Neurospora crassa NCU00884 – NAD dependent epimerase/dehydratase

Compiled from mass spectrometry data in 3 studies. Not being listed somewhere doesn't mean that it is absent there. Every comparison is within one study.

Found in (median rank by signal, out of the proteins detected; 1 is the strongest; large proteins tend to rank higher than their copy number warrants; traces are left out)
conidia [#110 of 3600 (1 study)]
mycelium [#160 of 3600 (1 study)]
cultured cells [#460 of 3200 (2 studies, 290 to 620)]